**SLC4A2 (Anion exchange protein), Sus scrofa [A0A287AI58]**

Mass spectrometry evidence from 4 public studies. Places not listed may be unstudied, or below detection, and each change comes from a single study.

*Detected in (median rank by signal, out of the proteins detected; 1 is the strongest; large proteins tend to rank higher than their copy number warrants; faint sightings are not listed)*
- anterior pituitary cells | rank 2100 of 6400 (1 study)
- stomach fundus | rank 1600 of 2400 (1 study)
- pancreas | rank 3400 of 6900 (1 study)

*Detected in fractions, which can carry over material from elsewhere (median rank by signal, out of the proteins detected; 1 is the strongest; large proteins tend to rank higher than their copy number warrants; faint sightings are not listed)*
- gastric parietal cells, stimulation-associated vesicles | rank 17 of 2400 (1 study)
- gastric parietal cells, tubulovesicles | rank 47 of 2400 (1 study)